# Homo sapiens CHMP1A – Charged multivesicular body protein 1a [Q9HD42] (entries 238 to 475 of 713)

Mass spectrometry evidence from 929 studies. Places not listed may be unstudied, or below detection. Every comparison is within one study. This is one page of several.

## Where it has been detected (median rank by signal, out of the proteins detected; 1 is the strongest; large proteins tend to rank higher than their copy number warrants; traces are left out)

* iPSC-derived cardiac cells — rank 2200 of 6800 (1 study)
* tumor — rank 2100 of 6200 (1 study)
* tear fluid — rank 1500 of 3100 (4 studies, 700 to 2100)
* iPSC-derived neurons — rank 2000 of 5600 (4 studies, 1700 to 2900)
* C3A cells — rank 1600 of 3400 (1 study)
* conventional CD4+ T cells — rank 1500 of 3000 (1 study)
* MDA-MB-231 cells — rank 1900 of 5000 (26 studies, middle half 1600 to 2500)
* neural stem cells — rank 2500 of 8400 (2 studies, 2400 to 2600)
* nasal epithelium ALI culture (Homo sapiens with Severe acute respiratory syndrome coronavirus 2) — rank 1800 of 4300 (1 study)
* coronary artery endothelial cells — rank 1900 of 4700 (3 studies, 1300 to 3200)
* fibroblasts (Homo sapiens with Murine respirovirus) — rank 2300 of 7300 (1 study)
* LS180 cells — rank 2800 of 11000 (1 study)
* iPSC-derived microglia — rank 2200 of 6700 (2 studies, 1900 to 2500)
* KG-1a cells — rank 2100 of 6000 (1 study)
* Ramos cells — rank 2200 of 6600 (3 studies, 1800 to 3000)
* DAOY cells — rank 2100 of 5900 (2 studies, 1800 to 2400)
* BJ-5ta cells — rank 2200 of 6400 (1 study)
* T-REx-293 cells — rank 2300 of 7100 (2 studies, 2100 to 2500)
* WI-38 cells — rank 1400 of 2500 (1 study)
* SK-N-BE(2) cells — rank 2200 of 6600 (2 studies, 970 to 3500)
* foreskin fibroblasts — rank 1900 of 4900 (2 studies, 780 to 3100)
* THP-1 macrophages (Homo sapiens with Vaccinia virus) — rank 2300 of 7200 (1 study)
* cancer-associated fibroblasts — rank 2300 of 6700 (2 studies, 2200 to 2300)
* KMS-34 cells — rank 1900 of 4700 (1 study)
* KCNR cells — rank 2600 of 8700 (1 study)
* valve interstitial cells — rank 2400 of 7600 (1 study)
* right atrium — rank 2000 of 5200 (2 studies, 1900 to 2100)
* CD4+ T cells — rank 2400 of 7700 (2 studies, 2000 to 2900)
* MV4-11 cells — rank 2300 of 6700 (5 studies, 1300 to 2400)
* pancreatic neuroendocrine neoplasm — rank 2300 of 7000 (1 study)
* BT-549 cells — rank 2200 of 5900 (4 studies, 1700 to 2700)
* SeAx cells — rank 1700 of 3500 (1 study)
* Panc-1 cells — rank 2200 of 6200 (6 studies, 1300 to 2500)
* epidermis — rank 1500 of 2600 (1 study)
* LS174T cells — rank 1900 of 4700 (2 studies, 1600 to 2300)
* HEK293A cells — rank 1900 of 4400 (1 study)
* astrocytes (Homo sapiens with Human immunodeficiency virus 1 with Severe acute respiratory syndrome coronavirus 2) — rank 2100 of 5600 (1 study)
* Capan-2 cells — rank 1400 of 2400 (3 studies, 1200 to 1400)
* MCF7 and T47D cells — rank 2400 of 7400 (1 study)
* PL-21 cells — rank 2200 of 5700 (1 study)
* A549 cells — rank 2300 of 6700 (20 studies, middle half 2100 to 2600)
* THP-1 macrophages — rank 2100 of 5200 (8 studies, middle half 1800 to 2200)
* pancreatic stellate cells — rank 1500 of 2600 (2 studies, 720 to 2200)
* hTERT RPE-1 cells — rank 2500 of 7800 (2 studies, 2000 to 3100)
* HFF-1 cells — rank 2100 of 5400 (3 studies, 2000 to 3200)
* U937 cells — rank 2200 of 5800 (5 studies, 1700 to 3400)
* middle temporal gyrus — rank 1600 of 3200 (1 study)
* ReN-derived astrocytes — rank 1400 of 2300 (1 study)
* HGEK-16 gingival keratinocytes (Homo sapiens with Aggregatibacter aphrophilus) — rank 1700 of 3300 (1 study)
* melanoma — rank 2500 of 7300 (3 studies, 1800 to 2600)
* sensorimotor cortex — rank 1600 of 3200 (1 study)
* choroid plexus organoids — rank 2300 of 6300 (1 study)
* Huh7 cells — rank 2500 of 7400 (9 studies, middle half 1900 to 2800)
* intermediate monocytes — rank 1900 of 4100 (1 study)
* articular chondrocytes — rank 2500 of 7200 (1 study)
* pancreatic duct-like organoids — rank 2100 of 5200 (2 studies, 1900 to 2300)
* colon goblet cells — rank 2400 of 6800 (1 study)
* ascending colon — rank 1400 of 2300 (1 study)
* granulosa cells — rank 2200 of 5700 (1 study)
* HGEK-16 gingival keratinocytes (Homo sapiens with Aggregatibacter aphrophilus with Aggregatibacter actinomycetemcomitans) — rank 1700 of 3300 (1 study)
* pelvis bone marrow — rank 2200 of 5500 (1 study)
* RERF-LC-KJ cells — rank 1700 of 3300 (1 study)
* monocytes — rank 1700 of 3400 (2 studies, 1200 to 2200)
* HMC3 cells — rank 2700 of 8100 (2 studies, 1800 to 3500)
* A549-ACE2 cells — rank 2200 of 5700 (3 studies, 1300 to 2300)
* H441 cells — rank 2600 of 7600 (3 studies, 1600 to 3000)
* WM239A cells — rank 2500 of 7200 (1 study)
* iPSC-derived cardiomyocytes — rank 2400 of 6300 (4 studies, 2100 to 3700)
* medulloblastoma — rank 2600 of 7700 (2 studies, 1300 to 3900)
* Panc 10.05 cells — rank 2200 of 5500 (1 study)
* HLE-B3 cells — rank 2000 of 4600 (1 study)
* platelets — rank 1800 of 3500 (4 studies, 1200 to 2300)
* leukemic stem/progenitor cells — rank 2700 of 7800 (1 study)
* A549 cells (Homo sapiens with Influenza B virus) — rank 2200 of 5300 (1 study)
* HEL92.1.7 cells — rank 2300 of 5800 (1 study)
* HK-2 cells — rank 2000 of 4600 (2 studies, 1400 to 2700)
* lung tumor — rank 2200 of 5300 (2 studies, 2000 to 2400)
* neuroepithelial stem cells — rank 1700 of 3200 (1 study)
* keratinocytes — rank 1900 of 4100 (6 studies, 670 to 2800)
* perirhinal cortex — rank 2100 of 4900 (1 study)
* proximal tubular epithelial cells — rank 2400 of 6400 (1 study)
* olfactory neuroepithelial cells — rank 1600 of 2900 (1 study)
* dermal fibroblasts — rank 2300 of 5700 (8 studies, middle half 1700 to 2600)
* pancreas — rank 2400 of 6300 (2 studies, 2000 to 2800)
* intrahepatic cholangiocarcinoma cell lines — rank 1600 of 2700 (1 study)
* A549-ACE2 cells (Homo sapiens with Severe acute respiratory syndrome coronavirus 2) — rank 2300 of 5700 (3 studies, 1200 to 2500)
* bronchoalveolar lavage fluid — rank 1400 of 2000 (1 study)
* pancreatic tumor — rank 2800 of 8200 (2 studies, 1400 to 4200)
* cholangiocytes — rank 2700 of 7500 (1 study)
* JeKo-1 cells — rank 2300 of 5500 (1 study)
* temporal cortex — rank 2100 of 4800 (2 studies, 2000 to 2300)
* blood platelets — rank 1900 of 3700 (2 studies, 1500 to 2200)
* SCC13 cells — rank 2000 of 4400 (1 study)
* fibroblasts (Homo sapiens with Human betaherpesvirus 5) — rank 2600 of 6900 (1 study)
* ovarian carcinoma — rank 2100 of 4400 (1 study)
* A549 cells (Homo sapiens with Simian adenovirus Y25 with Severe acute respiratory syndrome coronavirus 2) — rank 2500 of 6400 (1 study)
* cerebral cortex — rank 2100 of 4700 (2 studies, 2000 to 2200)
* SiHa cells (Homo sapiens with Human papillomavirus type 16) — rank 2000 of 3900 (1 study)
* HMEC-1 cells — rank 1800 of 3300 (1 study)
* Expi293F cells — rank 1800 of 3400 (1 study)
* pheochromocytoma cells — rank 1900 of 3600 (1 study)
* SK-N-BE(2)-C cells — rank 2200 of 4700 (1 study)
* HT-1080 cells — rank 2200 of 5000 (5 studies, 1400 to 3700)
* SK-HEP-1 cells — rank 1900 of 3600 (1 study)
* LP-1 cells — rank 2800 of 8100 (1 study)
* PC-3 cells — rank 2600 of 6600 (6 studies, 1100 to 3500)
* iPSC-derived midbrain progenitor cells — rank 2600 of 6700 (1 study)
* breast tumor — rank 2200 of 4700 (4 studies, 1400 to 2900)
* T24 cells — rank 2100 of 4400 (4 studies, 1700 to 2500)
* Kasumi-1 cells — rank 2100 of 4500 (3 studies, 1600 to 2200)
* BE(2)-C cells — rank 2700 of 7400 (1 study)
* induced regulatory T cells — rank 1900 of 3500 (1 study)
* SIG-M5 cells — rank 2400 of 5800 (1 study)
* NALM-6 cells — rank 2900 of 8100 (1 study)
* head and neck squamous cell carcinoma tumor — rank 3100 of 9200 (1 study)
* pleura — rank 2400 of 5500 (1 study)
* DLD-1 cells — rank 2400 of 5600 (6 studies, 2200 to 3400)
* RKO cells — rank 2300 of 5200 (7 studies, 1200 to 4200)
* BT-474 cells — rank 2500 of 5800 (4 studies, 1600 to 3200)
* frontal lobe — rank 1700 of 3000 (1 study)
* A375 cells — rank 2500 of 6100 (11 studies, middle half 2400 to 2800)
* Hep3B2.1-7 cells — rank 2600 of 6600 (1 study)
* RS4;11 cells — rank 2500 of 5800 (1 study)
* Mono-Mac-6 cells — rank 2500 of 6000 (1 study)
* umbilical vein endothelial cells — rank 2400 of 5600 (4 studies, 1500 to 3700)
* Caki-1 cells — rank 1900 of 3400 (1 study)
* CD34+ hematopoietic stem/progenitor cells — rank 2700 of 7000 (1 study)
* SQ20B cells — rank 1900 of 3200 (1 study)
* SNU-C5 cells (Homo sapiens with Escherichia coli) — rank 3100 of 9100 (1 study)
* microglia — rank 2800 of 7200 (1 study)
* GP2d cells — rank 2600 of 6200 (1 study)
* RPMI 8226 cells — rank 2300 of 4900 (1 study)
* LNCaP AI cells — rank 2700 of 6700 (1 study)
* epithelial cells — rank 1800 of 2900 (1 study)
* UT-7 cells — rank 2500 of 5900 (1 study)
* prostate cancer organoids — rank 2800 of 7100 (1 study)
* H4 neuroglioma cells — rank 1900 of 3500 (1 study)
* bone marrow mesenchymal stromal cells — rank 2300 of 4800 (2 studies, 2100 to 2500)
* HGEK-16 gingival keratinocytes — rank 1800 of 3100 (1 study)
* MRC-5 cells (Homo sapiens with Simian adenovirus Y25 with Severe acute respiratory syndrome coronavirus 2) — rank 2500 of 5900 (1 study)
* SK-MEL-28 cells — rank 3400 of 11000 (1 study)
* heart — rank 2200 of 4200 (1 study)
* Hs 578T cells — rank 2500 of 5600 (2 studies, 2100 to 2900)
* colorectal adenoma — rank 2400 of 5200 (2 studies, 2000 to 2800)
* MDA-MB-468 cells — rank 2700 of 6700 (3 studies, 2400 to 3500)
* cardiac organoids — rank 2400 of 5100 (2 studies, 1300 to 3500)
* ABC-1 cells — rank 1900 of 3300 (1 study)
* RPE1 cells — rank 2100 of 3800 (4 studies, 1300 to 2300)
* HD-MB03 cells — rank 2200 of 4300 (2 studies, 1900 to 2500)
* cortical organoids — rank 2400 of 4900 (3 studies, 1300 to 3300)
* skeletal muscle — rank 1800 of 3000 (3 studies, 1200 to 2200)
* SNU-C5 cells — rank 3000 of 8000 (1 study)
* brain microvascular endothelial cells — rank 2300 of 4900 (5 studies, 2100 to 3000)
* A549-ACE2 cells (Homo sapiens with Severe acute respiratory syndrome-related coronavirus) — rank 2600 of 5700 (1 study)
* HFFF-TERT fibroblasts (Homo sapiens with Human betaherpesvirus 5) — rank 2800 of 7000 (2 studies, 1700 to 3900)
* JHOC-5 cells — rank 2800 of 6900 (2 studies, 2400 to 3200)
* CD4+CCR6+ T cells — rank 2400 of 5000 (1 study)
* carotid atherosclerotic plaque — rank 2300 of 4400 (1 study)
* RD cells — rank 3000 of 7700 (2 studies)
* SNU-423 cells — rank 2800 of 6600 (1 study)
* colon organoids — rank 2900 of 7500 (1 study)
* HPAC cells — rank 2700 of 6100 (1 study)
* testis — rank 2600 of 5700 (1 study)
* U-87 MG cells — rank 2900 of 7400 (3 studies, 1300 to 4800)
* pancreatic islets — rank 2300 of 4700 (1 study)
* blood neutrophils — rank 2200 of 4000 (6 studies, 1700 to 3000)
* hippocampal graft (Homo sapiens with Mus musculus) — rank 3000 of 7600 (1 study)
* colon mucosa — rank 2200 of 4200 (1 study)
* JSQ-3 cells — rank 2000 of 3300 (1 study)
* bone marrow stromal stem cells — rank 2100 of 3700 (1 study)
* neural stem cell spheroids — rank 1800 of 2600 (1 study)
* A431/CCKBR cells — rank 2100 of 3500 (1 study)
* HUVEC-CS cells — rank 2700 of 5900 (1 study)
* PNT1A cells — rank 2500 of 5300 (1 study)
* CA1 region of hippocampus — rank 2500 of 5300 (1 study)
* nasal mucosa — rank 2200 of 4000 (1 study)
* ES-2 cells — rank 2400 of 4800 (1 study)
* fibroblasts (Homo sapiens with human cytomegalovirus) — rank 2900 of 6600 (1 study)
* craniopharyngioma — rank 2600 of 5300 (1 study)
* gastric cancer cell lines — rank 3100 of 7500 (1 study)
* monocyte-derived macrophages — rank 2700 of 5700 (6 studies, 1400 to 4400)
* iPSC-derived cardioids — rank 2400 of 4600 (1 study)
* H226 cells — rank 2000 of 3100 (1 study)
* ovarian tumor — rank 3000 of 7300 (3 studies, 2800 to 3200)
* HPAF-II cells — rank 1900 of 2700 (3 studies, 700 to 2000)
* primary hepatocytes — rank 2600 of 5400 (2 studies, 2500 to 2700)
* low-density neutrophils — rank 2000 of 3200 (1 study)
* melanoma tumor — rank 1900 of 2700 (1 study)
* NCI-H1568 cells — rank 3000 of 7200 (1 study)
* ACHN cells — rank 2100 of 3400 (1 study)
* iPSC-derived astrocytes — rank 3000 of 6900 (3 studies, 1800 to 3700)
* N/TERT keratinocytes — rank 2500 of 4700 (1 study)
* HEL cells — rank 2700 of 5500 (1 study)
* thyroid gland — rank 2300 of 4000 (1 study)
* MOLM-13 cells — rank 2800 of 5800 (3 studies, 1600 to 2800)
* activated CD4+ T cells — rank 2100 of 3400 (1 study)
* H1975 cells — rank 2000 of 3000 (1 study)
* macrophages — rank 2300 of 3900 (1 study)
* iPSC-derived myoblasts — rank 2800 of 5700 (1 study)
* MUTZ-3 cells — rank 2400 of 4200 (1 study)
* high-grade glioma — rank 2500 of 4600 (1 study)
* 1321N1 cells — rank 3800 of 11000 (1 study)
* bronchial epithelial cells — rank 2200 of 3600 (2 studies, 930 to 3500)
* kidney — rank 2000 of 3000 (3 studies, 1200 to 3800)
* HL-60 cells — rank 2700 of 5500 (4 studies, 1800 to 3600)
* A549-hACE2 cells — rank 3000 of 6700 (1 study)
* PLB-985 cells — rank 2800 of 5900 (1 study)
* 2-cell embryo — rank 2900 of 6100 (1 study)
* brain — rank 2800 of 5700 (2 studies, 2000 to 3500)
* MM.1S cells — rank 3000 of 6400 (6 studies, 1800 to 4100)
* A549-hACE2 cells (Homo sapiens with Severe acute respiratory syndrome coronavirus 2) — rank 3000 of 6700 (1 study)
* jejunal mucosa — rank 3000 of 6400 (1 study)
* OCI cells — rank 2000 of 2900 (1 study)
* 143B cells — rank 2500 of 4500 (1 study)
* stem cell-derived cerebral organoids — rank 2800 of 5600 (1 study)
* SCC61 cells — rank 2200 of 3300 (1 study)
* SW1463 cells — rank 3500 of 8600 (1 study)
* 2102Ep cells — rank 2100 of 3200 (1 study)
* ECRF24 cells — rank 2200 of 3300 (1 study)
* SUP-T1 cells — rank 2100 of 3100 (1 study)
* OV81.2 cells — rank 3200 of 7200 (1 study)
* teratoma — rank 2200 of 3400 (1 study)
* femoral artery — rank 2300 of 3600 (1 study)
* MDA-MB-415 cells — rank 2400 of 4000 (1 study)
* neuroblastoma cells — rank 2400 of 3800 (1 study)
* myoblasts (Homo sapiens with Zika virus) — rank 2200 of 3300 (1 study)
* honeycomb cyst airway — rank 2300 of 3500 (1 study)
* OCI-AML3 cells — rank 2500 of 4300 (3 studies, 2100 to 2800)
* liver — rank 3000 of 6000 (6 studies, 1800 to 5000)
* iPSC-derived macrophages — rank 2600 of 4500 (4 studies, 1500 to 4400)
* OE19 cells — rank 2200 of 3200 (1 study)
* TT cells — rank 3500 of 8100 (1 study)
* myoblasts — rank 2300 of 3400 (1 study)
* Burkitt lymphoma tumor — rank 2700 of 4900 (1 study)
* A375R cells — rank 2900 of 5600 (1 study)
* KGN cells — rank 2400 of 3800 (2 studies)
* SK-N-SH cells (Homo sapiens with West Nile virus) — rank 2200 of 3200 (1 study)
* P12-ICHIKAWA cells — rank 2300 of 3300 (1 study)